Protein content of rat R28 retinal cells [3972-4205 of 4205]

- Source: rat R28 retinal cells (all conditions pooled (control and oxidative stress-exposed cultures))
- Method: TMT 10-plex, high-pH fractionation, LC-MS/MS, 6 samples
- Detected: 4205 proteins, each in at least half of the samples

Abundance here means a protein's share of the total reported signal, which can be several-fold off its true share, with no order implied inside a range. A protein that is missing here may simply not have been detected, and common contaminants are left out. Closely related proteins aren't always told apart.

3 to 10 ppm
- Abca1
- Adprhl2
- Adrbk1
- Apaf1
- Arhgap12
- Arhgap18
- Arhgef40
- Atf7ip
- Atg4b
- Atg7
- Axl
- Capg
- Capns1
- Cavin3
- Cdh11
- Cep41
- Chsy1
- Churc1
- Cks1b
- Cobl
- Col1a2
- Csnk1a1
- Ctif
- Dennd4c
- Dhx34
- Dnm1
- Dpf3
- Dusp3
- Ect2
- Efr3a
- Ell
- Fam169a
- Fbxl2
- Fbxo38
- Foxp1
- Furin
- Gatad1
- Gbe1
- Gdap1
- Gdap2
- Gm2a
- Gmpr2
- Gnpnat1
- Gpd1l
- Gpsm1
- Gsk3b
- Haus4
- Heph
- Hook2
- Il6st
- Itpr2
- Kif3a
- Krit1
- Lamtor1
- Lcp1
- LOC100912928
- Lyrm7
- Maz
- Mgrn1
- Mnt
- Mphosph8
- Mrpl34
- Mt2A
- Naf1
- Nqo1
- Pbx3
- Pex5
- Pgls
- Phlda1
- Pogk
- Polrmt
- Ppp1cc
- Prkab2
- Pus10
- Rabgap1l
- Raph1
- Rel
- RGD1309821
- Sdr39u1
- Setdb1
- Setx
- Sh3glb2
- Slc25a16
- Slc35f6
- Slfn13
- Snx17
- Sord
- Sp9
- Spen
- Stam2
- Svil
- Tab1
- Taf8
- Tbc1d2
- Tfpt
- Tmem168
- Trip4
- Ttc37
- Ubxn7
- Usp34
- Uty
- Vldlr
- Wdr45
- Wdr46
- Zc3h7a
- Zfc3h1
- Zfp280d
- Zfp385a
- Zfp593
- Zfp637
- Zswim8

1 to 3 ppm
- Actr5
- Afap1
- Amfr
- Amotl2
- Arhgef17
- Atg2b
- Bccip
- Bdh2
- Bicd1
- Bmpr2
- Brap
- Brk1
- Calcoco1
- Cdc123
- Cep131
- Chd1l
- Clcn7
- Clybl
- Cmtm3
- Commd4
- Cpa2
- Dera
- Dgkh
- Dmxl1
- Dnajb7
- Dus2
- Dync2h1
- Dynll2
- Ears2
- Efemp2
- Elf2
- ENSRNOG00000068816
- Fam114a1
- Fam193a
- Fap
- Fech
- Fndc1
- Gne
- Gnpda2
- Gpr89b
- Ift81
- Il1rap
- Ing5
- Inpp1
- Jak1
- Lamc2
- LOC100912585
- Lrch4
- Lrp6
- Magi1
- Malsu1
- Map3k7
- Mlst8
- Mocs1
- Morc3
- Mtmr6
- Nfyc
- Pebp1
- Plekha5
- Pofut2
- Polr3a
- Polr3c
- Polr3d
- Pou2f1
- Ppp4r1
- Pygo2
- Rab6b
- Rabl6
- Rad54l2
- Ralgapa1
- Ranbp10
- Ripk1
- Sipa1l1
- Smpd1
- Snx8
- Sos1
- Ssfa2
- St5
- Stk38
- Syne3
- Taf2
- Tcp11l1
- Tefm
- Tmco3
- Tmem131
- Trappc10
- Usp11
- Usp24
- Uvrag
- Wdr59
- Wwox
- Zfyve16

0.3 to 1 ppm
- Abcc3
- Brpf3
- Casp6
- Cdc42ep4
- Commd1
- Cyth3
- Dcx
- Ddx58
- Eno2
- Epm2aip1
- Fiz1
- Git1
- Gtpbp2
- Map1s
- Med16
- Mical2
- Mical3
- Nfat5
- Nvl
- Papolg
- Qrich2
- Ralgps2
- RGD1305178
- Smtn
- Snapc1
- Sorbs3
- Supt3h
- Tsen34
- Xpr1
- Zyg11b

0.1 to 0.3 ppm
- Armcx3